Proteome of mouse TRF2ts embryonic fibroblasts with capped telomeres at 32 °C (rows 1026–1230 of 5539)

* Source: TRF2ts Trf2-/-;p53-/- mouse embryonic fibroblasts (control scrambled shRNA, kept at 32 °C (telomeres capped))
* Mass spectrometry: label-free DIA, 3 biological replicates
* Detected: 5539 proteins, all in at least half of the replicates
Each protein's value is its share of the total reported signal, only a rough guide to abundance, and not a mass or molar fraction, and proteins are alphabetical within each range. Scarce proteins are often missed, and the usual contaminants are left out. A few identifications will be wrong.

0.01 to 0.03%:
* Aatf (Protein AATF)
* Acaa1a (3-ketoacyl-CoA thiolase A, peroxisomal)
* Acad9 (Complex I assembly factor ACAD9, mitochondrial)
* Acot7 (Cytosolic acyl coenzyme A thioester hydrolase)
* Adsl (Adenylosuccinate lyase)
* Akap8 (A-kinase anchor protein 8)
* Anp32a (Acidic leucine-rich nuclear phosphoprotein 32 family member A)
* Antxr2 (Anthrax toxin receptor 2)
* Apip (Methylthioribulose-1-phosphate dehydratase)
* Atp4a/Atp1a1 (Potassium-transporting ATPase alpha chain 1)
* Atp5mf (ATP synthase F(0) complex subunit f, mitochondrial)
* Atxn2 (Ataxin-2)
* B2m (Beta-2-microglobulin)
* Baz1b (Tyrosine-protein kinase BAZ1B)
* Blvra (Biliverdin reductase A)
* Blvrb (Flavin reductase (NADPH))
* Bola1 (BolA-like protein 1)
* Bola2 (BolA-like protein 2)
* Brix1 (Ribosome biogenesis protein BRX1 homolog)
* Capg (Macrophage-capping protein)
* Capza1 (F-actin-capping protein subunit alpha-1)
* Carhsp1 (Calcium-regulated heat stable protein 1)
* Cast (Calpastatin)
* Cav1 (Caveolin-1)
* Cbr1 (Carbonyl reductase [NADPH] 1)
* Cbx5 (Chromobox protein homolog 5)
* Cdca8 (Borealin)
* Cdk4 (Cyclin-dependent kinase 4)
* Chmp2a (Charged multivesicular body protein 2a)
* Chmp4b (Charged multivesicular body protein 4b)
* Chp1 (Calcineurin B homologous protein 1)
* Cirbp (Cold-inducible RNA-binding protein)
* Clic4 (Chloride intracellular channel protein 4)
* Clint1 (Clathrin interactor 1)
* Clns1a (Methylosome subunit pICln)
* Clstn1 (Calsyntenin-1)
* Cluh (Clustered mitochondria protein homolog)
* Copb2 (Coatomer subunit beta')
* Cops4 (COP9 signalosome complex subunit 4)
* Cops8 (COP9 signalosome complex subunit 8)
* Cpsf1 (Cleavage and polyadenylation specificity factor subunit 1)
* Csrp2 (Cysteine and glycine-rich protein 2)
* Cstf2 (Cleavage stimulation factor subunit 2)
* Ctnnb1 (Catenin beta-1)
* Ctnnd1 (Catenin delta-1)
* Ctsl (Procathepsin L)
* Ctsz (Cathepsin Z)
* Cyb5b (Cytochrome b5 type B)
* Dbnl (Drebrin-like protein)
* Dcaf13 (DDB1- and CUL4-associated factor 13)
* Ddt (D-dopachrome decarboxylase)
* Ddx17 (Probable ATP-dependent RNA helicase DDX17)
* Ddx42 (ATP-dependent RNA helicase DDX42)
* Denr (Density-regulated protein)
* Dnajc2 (DnaJ homolog subfamily C member 2)
* Dnm2 (Dynamin-2)
* Dnmt1 (DNA (cytosine-5)-methyltransferase 1)
* Dock7 (Dedicator of cytokinesis protein 7)
* Drg1 (Developmentally-regulated GTP-binding protein 1)
* Eftud2 (116 kDa U5 small nuclear ribonucleoprotein component)
* Eif3h (Eukaryotic translation initiation factor 3 subunit H)
* Eif5b (Eukaryotic translation initiation factor 5B)
* Eps8 (Epidermal growth factor receptor kinase substrate 8)
* Exosc10 (Exosome complex component 10)
* Fmr1 (Fragile X messenger ribonucleoprotein 1)
* G6pdx (Glucose-6-phosphate 1-dehydrogenase X)
* Gabarapl2 (Gamma-aminobutyric acid receptor-associated protein-like 2)
* Gcsh (Glycine cleavage system H protein, mitochondrial)
* Gls (Glutaminase kidney isoform, mitochondrial)
* Gns (N-acetylglucosamine-6-sulfatase)
* Grb10 (Growth factor receptor-bound protein 10)
* Gsr (Glutathione reductase, mitochondrial)
* Gss (Glutathione synthetase)
* Hmgn5 (High mobility group nucleosome-binding domain-containing protein 5)
* Hsbp1 (Heat shock factor-binding protein 1)
* Hsd17b4 (Peroxisomal multifunctional enzyme type 2)
* Imp4 (U3 small nucleolar ribonucleoprotein protein IMP4)
* Impa1 (Inositol monophosphatase 1)
* Ipo4 (Importin-4)
* Ipo7 (Importin-7)
* Iqgap1 (Ras GTPase-activating-like protein IQGAP1)
* Kif5c/Kif5b (Kinesin heavy chain isoform 5C)
* Lbr (Delta(14)-sterol reductase LBR)
* Ldlr (Low-density lipoprotein receptor)
* Lin7c (Protein lin-7 homolog C)
* Lrp1 (Prolow-density lipoprotein receptor-related protein 1)
* Lrrfip1 (Leucine-rich repeat flightless-interacting protein 1)
* Macroh2a1 (Core histone macro-H2A.1)
* Magoh/Magohb (Protein mago nashi homolog)
* Marcks (Myristoylated alanine-rich C-kinase substrate)
* Mars1 (Methionine--tRNA ligase, cytoplasmic)
* Mat2b (Methionine adenosyltransferase 2 subunit beta)
* Metap1 (Methionine aminopeptidase 1)
* Mob1b (MOB kinase activator 1B)
* Mrpl35 (Large ribosomal subunit protein bL35m)
* Mrps16 (Small ribosomal subunit protein bS16m)
* Mtatp8 (ATP synthase F(0) complex subunit 8)
* Mtch1 (Mitochondrial carrier homolog 1)
* Mthfd1 (C-1-tetrahydrofolate synthase, cytoplasmic)
* Mydgf (Myeloid-derived growth factor)
* Ncapd2 (Condensin complex subunit 1)
* Ndufa4 (Cytochrome c oxidase subunit NDUFA4)
* Ndufs3 (NADH dehydrogenase [ubiquinone] iron-sulfur protein 3, mitochondrial)
* Nes (Nestin)
* Nln (Neurolysin, mitochondrial)
* Nob1 (RNA-binding protein NOB1)
* Nptn (Neuroplastin)
* Nqo1 (NAD(P)H dehydrogenase [quinone] 1)
* Nt5c (5'(3')-deoxyribonucleotidase, cytosolic type)
* Nudcd3 (NudC domain-containing protein 3)
* Numa1 (Nuclear mitotic apparatus protein 1)
* Nup133 (Nuclear pore complex protein Nup133)
* Nup35 (Nucleoporin NUP35)
* Oat (Ornithine aminotransferase, mitochondrial)
* Ogdh (2-oxoglutarate dehydrogenase complex component E1)
* Oxct1 (Succinyl-CoA:3-ketoacid coenzyme A transferase 1, mitochondrial)
* Parp1 (Poly [ADP-ribose] polymerase 1)
* Pdcd10 (Programmed cell death protein 10)
* Pdcd5 (Programmed cell death protein 5)
* Pdhb (Pyruvate dehydrogenase E1 component subunit beta, mitochondrial)
* Pes1 (Pescadillo homolog)
* Pfn2 (Profilin-2)
* Pgam5 (Serine/threonine-protein phosphatase PGAM5, mitochondrial)
* Pgrmc2 (Membrane-associated progesterone receptor component 2)
* Phf6 (PHD finger protein 6)
* Pitpnb (Phosphatidylinositol transfer protein beta isoform)
* Plaa (Phospholipase A-2-activating protein)
* Poldip3 (Polymerase delta-interacting protein 3)
* Polr2k (DNA-directed RNA polymerases I, II, and III subunit RPABC4)
* Por (NADPH--cytochrome P450 reductase)
* Prkca (Protein kinase C alpha type)
* Prpf3 (U4/U6 small nuclear ribonucleoprotein Prp3)
* Prpf40a (Pre-mRNA-processing factor 40 homolog A)
* Prpf6 (Pre-mRNA-processing factor 6)
* Prps1 (Ribose-phosphate pyrophosphokinase 1)
* Prps2/Prps1 (Ribose-phosphate pyrophosphokinase 2)
* Prrc2c (Protein PRRC2C)
* Psmd1 (26S proteasome non-ATPase regulatory subunit 1)
* Psme2 (Proteasome activator complex subunit 2)
* Psmf1 (Proteasome inhibitor PI31 subunit)
* Ptgr1 (Prostaglandin reductase 1)
* Qars1 (Glutamine--tRNA ligase)
* Rab18 (Ras-related protein Rab-18)
* Ranbp2 (E3 SUMO-protein ligase RanBP2)
* Ripor2 (Rho family-interacting cell polarization regulator 2)
* Rpl7l1 (Large ribosomal subunit protein uL30-like 1)
* Rps27l (Small ribosomal subunit protein eS27-like)
* Rrp1b (Ribosomal RNA processing protein 1 homolog B)
* Rsrc2 (Arginine/serine-rich coiled-coil protein 2)
* Rwdd4 (RWD domain-containing protein 4)
* Sec13 (Protein SEC13 homolog)
* Sf3a1 (Splicing factor 3A subunit 1)
* Sh3kbp1 (SH3 domain-containing kinase-binding protein 1)
* Shmt1 (Serine hydroxymethyltransferase, cytosolic)
* Slk (STE20-like serine/threonine-protein kinase)
* Slx9 (Ribosome biogenesis protein SLX9 homolog)
* Smarce1 (SWI/SNF-related matrix-associated actin-dependent regulator of chromatin subfamily E member 1)
* Smc1a (Structural maintenance of chromosomes protein 1A)
* Smc3 (Structural maintenance of chromosomes protein 3)
* Smc4 (Structural maintenance of chromosomes protein 4)
* Snw1 (SNW domain-containing protein 1)
* Specc1l (Cytospin-A)
* Sumo2 (Small ubiquitin-related modifier 2)
* Tbcd (Tubulin-specific chaperone D)
* Tent4b (Terminal nucleotidyltransferase 4B)
* Tmed5 (Transmembrane emp24 domain-containing protein 5)
* Tnks1bp1 (182 kDa tankyrase-1-binding protein)
* Tnpo1 (Transportin-1)
* Tom1l2 (TOM1-like protein 2)
* Tpd52l2 (Tumor protein D54)
* Trnt1 (CCA tRNA nucleotidyltransferase 1, mitochondrial)
* Tsc22d1 (TSC22 domain family protein 1)
* Tsr1 (Pre-rRNA-processing protein TSR1 homolog)
* Twf1 (Twinfilin-1)
* Txlna (Alpha-taxilin)
* U2surp (U2 snRNP-associated SURP motif-containing protein)
* Uchl5 (Ubiquitin carboxyl-terminal hydrolase isozyme L5)
* Uqcrc2 (Cytochrome b-c1 complex subunit 2, mitochondrial)
* Uqcrq (Cytochrome b-c1 complex subunit 8)
* Vapb (Vesicle-associated membrane protein-associated protein B)
* Xpo5 (Exportin-5)
* Yap1 (Transcriptional coactivator YAP1)
* Yars1 (Tyrosine--tRNA ligase, cytoplasmic)
* Ythdf2 (YTH domain-containing family protein 2)
* Zfp36l1 (mRNA decay activator protein ZFP36L1)
* Zfr (Zinc finger RNA-binding protein)
* Znf593 (Zinc finger protein 593)
* Zwint (Outer kinetochore KNL1 complex subunit ZWINT)

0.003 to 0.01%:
* Adi1 (Acireductone dioxygenase)
* Aldh1a7/Aldh1a1 (Aldehyde dehydrogenase, cytosolic 1)
* Bysl (Bystin)
* Coasy (Bifunctional coenzyme A synthase)
* Ctsb (Cathepsin B)
* Cycs (Cytochrome c, somatic)
* H2bc12 (Histone H2B type 1-K)
* Kif20a (Kinesin-like protein KIF20A)
* Lig1 (DNA ligase 1)
* Lonp1 (Lon protease homolog, mitochondrial)
* Mrps22 (Small ribosomal subunit protein mS22)
* Nomo1 (BOS complex subunit NOMO1)
* Scp2 (Sterol carrier protein 2)
* Slc25a24 (Mitochondrial adenyl nucleotide antiporter SLC25A24)
* Slc7a6os (Probable RNA polymerase II nuclear localization protein SLC7A6OS)
* Ssrp1 (FACT complex subunit SSRP1)
* Zmpste24 (CAAX prenyl protease 1 homolog)